**BT_1338 (dTDP-4-dehydrorhamnose 3,5-epimerase) in Bacteroides thetaiotaomicron**

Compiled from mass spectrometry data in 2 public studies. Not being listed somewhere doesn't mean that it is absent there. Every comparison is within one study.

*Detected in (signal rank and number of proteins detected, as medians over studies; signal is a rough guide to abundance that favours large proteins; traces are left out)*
- cultured cells  rank 840 of 1900 (2 studies, 620 to 1100)
- cultured cells (Bacteroides thetaiotaomicron with Agathobacter rectalis)  rank 1000 of 2000 (1 study)

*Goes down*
- mucin vs glucose as sole carbon source — Bacteroides thetaiotaomicron VPI-5482 cultures in minimal medium — 2.2x (n=3)